## ZMO1485 Deoxyguanosinetriphosphate triphosphohydrolase, Zymomonas mobilis

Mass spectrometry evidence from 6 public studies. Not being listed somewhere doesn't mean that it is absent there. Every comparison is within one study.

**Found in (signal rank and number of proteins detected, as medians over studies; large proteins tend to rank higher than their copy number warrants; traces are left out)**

- cultured cells	#780 of 1500 (6 studies, 710 to 980)

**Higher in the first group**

- cell pellets of Zymomonas mobilis ZM4 expressing Caulobacter crescentus glycosyl hydrolase GH3; cellobiose-adapted growth vs glucose growth: 2.2× (n=3)
- Zymomonas mobilis ZM4 cells grown in rich medium with glucose; aerobic vs anaerobic growth, rich medium, growth phase: 1.9× (n=3)
- Zymomonas mobilis ZM4 cells grown in rich medium with glucose; aerobic vs anaerobic growth, rich medium, stationary phase: 2.3× (n=3)
- anaerobic minimal-medium cultures of Zymomonas mobilis ZM4 grown on glucose; 6 h vs first sample during ammonium-limited shift to N2 fixation: 1.8× (n=3)
- Zymomonas mobilis ZM4 cultures grown anaerobically; 0.3 M ethanol vs untreated minimal medium: 1.6× (n=3)
- Zymomonas mobilis ZM4 cultures grown anaerobically; 0.6 M ethanol vs untreated minimal medium: 2.1× (n=3)
- Zymomonas mobilis ZM4 cultures grown anaerobically; 0.8 M ethanol vs untreated minimal medium: 2.3× (n=3)
- Zymomonas mobilis ZM4 cultures grown anaerobically; 0.1 M isobutanol vs untreated minimal medium: 2.3× (n=4)
- Zymomonas mobilis ZM4 cultures grown anaerobically; 0.15 M isobutanol vs untreated minimal medium: 3.5× (n=4)